Title: Streptomyces coelicolor SCO4580 Putative fumarylacetoacetase

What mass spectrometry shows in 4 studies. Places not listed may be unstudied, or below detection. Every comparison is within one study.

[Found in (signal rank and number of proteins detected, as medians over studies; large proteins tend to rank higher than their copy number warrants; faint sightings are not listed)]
cultured cells | rank 410 of 1900 (4 studies, 290 to 1200)

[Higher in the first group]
41 h vs 29 h after inoculation (after vs before phosphate depletion), in mycelium of Streptomyces coelicolor M145 from batch fermentations: 2.9× (n=3)
65 h vs 33 h after inoculation (after vs before phosphate depletion), in mycelium of Streptomyces coelicolor M1152 from batch fermentations: 1.6× (n=3)